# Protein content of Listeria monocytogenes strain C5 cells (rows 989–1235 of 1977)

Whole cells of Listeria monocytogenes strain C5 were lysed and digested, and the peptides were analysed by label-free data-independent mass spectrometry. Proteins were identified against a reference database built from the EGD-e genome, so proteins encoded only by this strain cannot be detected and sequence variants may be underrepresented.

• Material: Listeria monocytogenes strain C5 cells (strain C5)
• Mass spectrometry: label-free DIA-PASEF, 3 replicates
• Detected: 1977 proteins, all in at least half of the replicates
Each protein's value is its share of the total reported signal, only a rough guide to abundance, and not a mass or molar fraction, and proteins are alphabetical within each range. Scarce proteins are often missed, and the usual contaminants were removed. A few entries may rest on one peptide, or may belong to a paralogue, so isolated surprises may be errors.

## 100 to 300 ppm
gene,accession,protein_name
aroB,Q8Y5X6,3-dehydroquinate synthase
birA,Q8Y5Z9,Bifunctional ligase/repressor BirA
cobB,Q8Y3U2,NAD-dependent protein deacetylase
cysE,Q8YAB2,Serine acetyltransferase
gpsB,Q8Y614,Cell cycle protein GpsB
lmo0009,Q8YAV4,Spermidine N(1)-acetyltransferase
lmo0010,Q8YAV3,mevalonate kinase
lmo0042,Q8YAS1,Lmo0042 protein
lmo0078,Q8YAN9,Lmo0078 protein
lmo0099,Q8YAL9,Lmo0099 protein
lmo0114,Q7AP97,Lmo0114 protein
lmo0130,Q8YAJ5,Cell wall protein Lmo0130
lmo0162,Q8YAG4,Lmo0162 protein
lmo0192,Q8YAD9,Lmo0192 protein
lmo0209,P33381,Uncharacterized protein Lmo0209
lmo0267,Q8YA92,Lmo0267 protein
lmo0273,Q8YA86,Lmo0273 protein
lmo0305,Q8YA56,Lmo0305 protein
lmo0387,Q8Y9Y0,Lmo0387 protein
lmo0513,Q8Y9L4,Lmo0513 protein
lmo0531,Q8Y9J6,Lmo0531 protein
lmo0578,Q8Y9F1,Putative conserved membrane protein
lmo0601,Q8Y9D1,Lmo0601 protein
lmo0650,Q8Y983,Lmo0650 protein
lmo0689,Q8Y948,Lmo0689 protein
lmo0697,Q92DV7,Flagellar hook protein FlgE
lmo0730,Q8Y912,Lmo0730 protein
lmo0768,Q8Y8X4,Lmo0768 protein
lmo0819,Q8Y8S5,Lmo0819 protein
lmo0864,Q8Y8N2,Lmo0864 protein
lmo0925,Q8Y8H8,Putative membrane protein
lmo0947,Q8Y8F7,Lmo0947 protein
lmo1001,Q8Y8A7,Lmo1001 protein
lmo1039,Q8Y878,Lmo1039 protein
lmo1219,Q8Y7Q3,Lmo1219 protein
lmo1249,Q8Y7M5,Lmo1249 protein
lmo1253,Q8Y7M1,Trehalose operon repressor
lmo1323,Q8Y7F8,Lmo1323 protein
lmo1369,Q8Y7B7,Lmo1369 protein
lmo1375,Q8Y7B1,Lmo1375 protein
lmo1408,Q7AP72,Lmo1408 protein
lmo1470,Q7AP62,Ribosomal RNA small subunit methyltransferase E
lmo1593,Q8Y6T9,Lmo1593 protein
lmo1850,Q8Y650,Lmo1850 protein
lmo1875,Q8Y625,Lmo1875 protein
lmo1898,Q8Y605,Lmo1898 protein
lmo1915,Q8Y5Y8,Lmo1915 protein
lmo1921,Q8Y5Y2,UPF0302 protein lmo1921
lmo2046,Q8Y5L2,2-dehydropantoate 2-reductase
lmo2060,Q8Y5K0,Lmo2060 protein
lmo2077,Q8Y5I5,Lmo2077 protein
lmo2083,Q8Y5H9,Lmo2083 protein
lmo2123,Q8Y5E1,Lmo2123 protein
lmo2216,Q8Y560,Lmo2216 protein
lmo2300,Q8Y4X9,Putative terminase large subunit from Bacteriophage A118
lmo2360,Q8Y4S2,Transmembrane protein
lmo2412,Q8Y4M5,Lmo2412 protein
lmo2416,Q8Y4M1,Lmo2416 protein
lmo2463,Q8Y4H8,Lmo2463 protein
lmo2476,Q8Y4G7,Aldose 1-epimerase
lmo2564,Q8Y491,Probable tautomerase lmo2564
lmo2575,Q8Y480,Lmo2575 protein
lmo2583,Q8Y472,Heme response regulator HssR
lmo2641,Q8Y433,Lmo2641 protein
lmo2648,Q8Y427,Lmo2648 protein
lmo2669,Q8Y409,Lmo2669 protein
lmo2683,Q8Y3Z5,Lmo2683 protein
lmo2689,Q8Y3Z0,"Magnesium-transporting ATPase, P-type 1"
lmo2751,Q8Y3T0,Lmo2751 protein
lmo2755,Q8Y3S6,Lmo2755 protein
mprF,Q8Y6I9,Phosphatidylglycerol lysyltransferase
murE,Q8Y5L9,"UDP-N-acetylmuramoyl-L-alanyl-D-glutamate--2,6-diaminopimelate ligase"
nrdR,Q8Y6W9,Transcriptional repressor NrdR
panD,Q8Y603,Aspartate 1-decarboxylase
ppaX,Q8Y4G3,Pyrophosphatase PpaX
proC,Q8Y9X2,Pyrroline-5-carboxylate reductase
pyrC,Q8Y663,Dihydroorotase
recN,Q8Y7B8,DNA repair protein RecN
rnhB,Q8Y7K4,Ribonuclease HII
rpiA,Q8Y8D3,Ribose-5-phosphate isomerase A
spl,Q7AP49,Peptidoglycan lytic protein P45
tagB,Q8Y830,TagB protein
truB,Q8Y7F3,tRNA pseudouridine synthase B
tyrA,Q8Y5X9,Prephenate dehydrogenase

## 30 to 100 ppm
gene,accession,name
accD,Q8Y6V8,Acetyl-coenzyme A carboxylase carboxyl transferase subunit beta
aguA1,Q8YAS5,Putative agmatine deiminase 1
arcA,Q8YAS0,Arginine deiminase
aroK,Q8Y6D8,Shikimate kinase
atpE,Q8Y4B7,ATP synthase subunit c
coaA,Q8Y8I0,Pantothenate kinase
dacA,Q8Y5E4,Diadenylate cyclase
dapF,Q8Y5N9,Diaminopimelate epimerase
dbpA,Q8Y7M8,ATP-dependent RNA helicase DbpA
dnaD,Q8Y607,DnaD protein
dtd,Q93RD9,D-aminoacyl-tRNA deacylase
dxs,Q8Y7C1,1-deoxy-D-xylulose-5-phosphate synthase
folA,Q8YAC1,"7,8-dihydroneopterin aldolase"
hslO,Q8YAC4,33 kDa chaperonin
ispE,Q8YAE1,4-diphosphocytidyl-2-C-methyl-D-erythritol kinase
lgt,Q8Y4G2,Phosphatidylglycerol--prolipoprotein diacylglyceryl transferase
lipL,Q8Y489,Lipoyl-[GcvH]:protein N-lipoyltransferase
lisK,Q7AP74,Signal transduction histidine-protein kinase ArlS
lmaB,Q7AP94,Antigen B
lmo0004,Q8YAV9,Lmo0004 protein
lmo0008,Q8YAV5,Cardiolipin synthase
lmo0047,Q8YAR7,Lmo0047 protein
lmo0097,Q8YAM1,Lmo0097 protein
lmo0111,Q8YAK7,Lmo0111 protein
lmo0119,Q7AP92,Lmo0119 protein
lmo0136,Q92FC3,Lmo0136 protein
lmo0161,Q8YAG5,Lmo0161 protein
lmo0186,Q8YAE4,Lmo0186 protein
lmo0191,Q8YAE0,Carbohydrate deacetylase
lmo0288,Q8YA71,histidine kinase
lmo0402,Q8Y9W7,Lmo0402 protein
lmo0425,Q8Y9U5,Lmo0425 protein
lmo0511,Q8Y9L6,Lmo0511 protein
lmo0512,Q8Y9L5,Lmo0512 protein
lmo0537,Q8Y9J1,Lmo0537 protein
lmo0538,Q8Y9J0,Lmo0538 protein
lmo0572,Q8Y9F6,Lmo0572 protein
lmo0580,Q8Y9E9,Lmo0580 protein
lmo0597,Q8Y9D3,Lmo0597 protein
lmo0624,Q8Y9A8,Lmo0624 protein
lmo0625,Q8Y9A7,Lmo0625 protein
lmo0626,Q8Y9A6,Lmo0626 protein
lmo0656,Q8Y977,Lmo0656 protein
lmo0699,Q8Y942,Flagellar motor switch protein FliM
lmo0741,Q8Y901,Lmo0741 protein
lmo0764,Q8Y8X8,lipoate--protein ligase
lmo0790,Q8Y8V2,Cys-tRNA(Pro)/Cys-tRNA(Cys) deacylase
lmo0803,Q8Y8U0,Lmo0803 protein
lmo0818,Q8Y8S6,P-type Ca(2+) transporter
lmo0820,Q8Y8S4,Lmo0820 protein
lmo0821,Q8Y8S3,Lmo0821 protein
lmo0877,Q8Y8M0,Lmo0877 protein
lmo0887,Q8Y8L1,Lmo0887 protein
lmo0888,Q8Y8L0,mRNA interferase
lmo0921,Q8Y8I1,Lmo0921 protein
lmo0941,Q8Y8G3,Lmo0941 protein
lmo0967,Q92D54,GTP diphosphokinase
lmo0977,Q8Y8D1,Lmo0977 protein
lmo1214,Q8Y7Q8,Lmo1214 protein
lmo1223,Q8Y7Q0,Lmo1223 protein
lmo1282,Q8Y7J5,Lmo1282 protein
lmo1324,Q8Y7F7,Lmo1324 protein
lmo1363,Q8Y7C2,Farnesyl diphosphate synthase
lmo1366,Q8Y7C0,Lmo1366 protein
lmo1401,Q8Y791,Lmo1401 protein
lmo1402,Q8Y790,Lmo1402 protein
lmo1453,Q7AP64,Lmo1453 protein
lmo1487,Q8Y736,bis(5'-nucleosyl)-tetraphosphatase (symmetrical)
lmo1518,Q7AP60,Lmo1518 protein
lmo1525,Q8Y705,Single-stranded-DNA-specific exonuclease RecJ
lmo1577,Q8Y6V4,UPF0173 metal-dependent hydrolase lmo1577
lmo1582,Q8Y6U9,Lmo1582 protein
lmo1584,Q8Y6U7,Lmo1584 protein
lmo1608,Q8Y6S5,UPF0354 protein lmo1608
lmo1651,Q8Y6N3,Lmo1651 protein
lmo1659,Q8Y6M5,Lmo1659 protein
lmo1661,Q8Y6M3,Lmo1661 protein
lmo1718,Q8Y6G8,Lmo1718 protein
lmo1729,Q8Y6F8,beta-glucosidase
lmo1741,Q8Y6E6,histidine kinase
lmo1776,Q8Y6B5,UPF0316 protein lmo1776
lmo1794,Q8Y6A1,Lmo1794 protein
lmo1866,Q8Y634,"Putative pyruvate, phosphate dikinase regulatory protein 2"
lmo1881,Q8Y621,5'-3' exonuclease
lmo1890,Q8Y612,Lmo1890 protein
lmo1910,Q8Y5Z3,Lmo1910 protein
lmo1916,Q8Y5Y7,Lmo1916 protein
lmo1930,Q8Y5X3,Lmo1930 protein
lmo1946,Q8Y5V9,Lmo1946 protein
lmo1962,Q8Y5U3,Lmo1962 protein
lmo1964,Q8Y5U1,Lmo1964 protein
lmo1994,Q8Y5R2,Lmo1994 protein
lmo1996,Q8Y5R0,Lmo1996 protein
lmo2054,P60415,UPF0298 protein lmo2054
lmo2067,Q8Y5J3,choloylglycine hydrolase
lmo2078,Q8Y5I4,tRNA threonylcarbamoyladenosine biosynthesis protein TsaE
lmo2117,Q8Y5E7,Lmo2117 protein
lmo2121,Q8Y5E3,Lmo2121 protein
lmo2139,Q8Y5C6,Lmo2139 protein
lmo2144,Q8Y5C1,Lmo2144 protein
lmo2153,Q8Y5B4,Lmo2153 protein
lmo2164,Q7AP56,Lmo2164 protein
lmo2174,Q8Y595,Lmo2174 protein
lmo2207,Q8Y569,Lmo2207 protein
lmo2251,Q8Y526,Lmo2251 protein
lmo2254,Q8Y523,Lmo2254 protein
lmo2262,Q8Y516,Lmo2262 protein
lmo2263,Q8Y515,Lmo2263 protein
lmo2266,Q8Y512,Lmo2266 protein
lmo2341,Q8Y4U1,Lmo2341 protein
lmo2361,Q928S1,Lmo2361 protein
lmo2390,Q8Y4P5,Ferredoxin--NADP reductase 2
lmo2393,Q8Y4P2,Lmo2393 protein
lmo2401,Q8Y4N4,Lmo2401 protein
lmo2403,Q8Y4N3,Lmo2403 protein
lmo2407,Q8Y4M9,Lmo2407 protein
lmo2431,Q8Y4K7,Lmo2431 protein
lmo2451,Q8Y4I8,Protein-export membrane protein SecG
lmo2473,P58588,Gluconeogenesis factor
lmo2494,Q8Y4F0,Phosphate-specific transport system accessory protein PhoU
lmo2541,Q8Y4B0,Threonylcarbamoyl-AMP synthase
lmo2571,Q8Y484,nicotinamidase
lmo2582,Q8Y473,Heme sensor protein HssS
lmo2587,Q8Y468,Lmo2587 protein
lmo2590,Q8Y465,Iron-sulfur cluster carrier protein
lmo2593,Q8Y462,Lmo2593 protein
lmo2660,Q8Y417,Transketolase
lmo2667,Q8Y411,Lmo2667 protein
lmo2677,Q8Y401,Lmo2677 protein
lmo2694,Q8Y3Y5,Lmo2694 protein
lmo2698,Q8Y3Y1,Lmo2698 protein
lmo2728,Q8Y3V3,Lmo2728 protein
lmo2759,Q8Y3S3,Macro domain-containing protein lmo2759
lmo2769,Q8Y3R4,Lmo2769 protein
lmo2823,Q8Y3L2,Lmo2823 protein
lmo2830,Q8Y3K5,Thioredoxin
lmrB,Q8Y9K8,Lincomycin resistance protein LmrB
ltrC,Q8Y4N7,"Low temperature requirement C protein, also similar to B. subtilis YutG protein"
menA,Q8Y6K7,"1,4-dihydroxy-2-naphthoate octaprenyltransferase"
mnmE,Q8Y3M4,tRNA modification GTPase MnmE
moaA,Q8Y870,"GTP 3',8-cyclase"
motB,Q7AP81,MotB protein
mraZ,Q8Y5L6,Transcriptional regulator MraZ
murA1,Q8Y4C4,UDP-N-acetylglucosamine 1-carboxyvinyltransferase 1
murF,Q8Y8P0,UDP-N-acetylmuramoyl-tripeptide--D-alanyl-D-alanine ligase
priA,Q8Y675,ATP-dependent DNA helicase PriA
ptcA,Q8YAS7,Putrescine carbamoyltransferase
purK,Q8Y6B7,N5-carboxyaminoimidazole ribonucleotide synthase
recR,Q8Y3X7,Recombination protein RecR
rlmH,Q8YA66,Ribosomal RNA large subunit methyltransferase H
rnmV,Q8YAE3,Ribonuclease M5
rpe,Q8Y681,Ribulose-phosphate 3-epimerase
rpmF1,Q8Y9N9,Large ribosomal subunit protein bL32A
rqcH,Q8Y670,Rqc2 homolog RqcH
rsgA1,Q8Y7F0,Small ribosomal subunit biogenesis GTPase RsgA 1
rsgA2,Q8Y680,Small ribosomal subunit biogenesis GTPase RsgA 2
sepF,Q8Y5M7,Cell division protein SepF
sigL,Q7AP50,RNA polymerase sigma-54 factor (Sigma-L)
tadA,Q8Y3W2,tRNA-specific adenosine deaminase
thrB,Q8Y4A6,Homoserine kinase
trxB,O32823,Thioredoxin reductase
ung2,Q8Y7P6,Uracil-DNA glycosylase 2
uppS,Q8Y7G6,Isoprenyl transferase